ANK3, Uncharacterized protein, Gallus gallus

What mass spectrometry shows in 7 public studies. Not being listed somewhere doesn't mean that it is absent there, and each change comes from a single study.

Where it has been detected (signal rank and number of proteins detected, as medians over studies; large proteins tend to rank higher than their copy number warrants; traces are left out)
bursa of Fabricius (Gallus gallus with Reticuloendotheliosis virus) [no. 610 of 5600 (1 study)]
liver [no. 610 of 5300 (1 study)]
breast muscle [no. 420 of 1300 (1 study)]
brain [no. 1500 of 6300 (1 study)]
midbrain [no. 1400 of 5800 (1 study)]
chondrogenic micromass culture [no. 3300 of 5900 (1 study)]

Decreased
chondrogenic micromass cultures from chicken embryonic limb bud chondroprogenitor cells; day 15 vs day 1 of chondrogenic culture: 3.3-fold (n=3)

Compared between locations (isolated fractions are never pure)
Gallus gallus embryo cells; migrasomes (trypsin) vs cell body: 1.4-fold lower (n=2)